pcnA – DNA polymerase sliding clamp, Haloferax volcanii

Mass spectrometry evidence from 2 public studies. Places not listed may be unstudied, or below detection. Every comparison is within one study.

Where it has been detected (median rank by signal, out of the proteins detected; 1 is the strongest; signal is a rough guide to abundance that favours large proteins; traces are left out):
  cultured cells [#250 of 2200 (1 study)]

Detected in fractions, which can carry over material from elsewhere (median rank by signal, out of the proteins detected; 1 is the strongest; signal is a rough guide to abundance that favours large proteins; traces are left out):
  cultured cells, soluble fraction [#45 of 2200 (1 study)]
  cultured cells, membranes [#110 of 2200 (1 study)]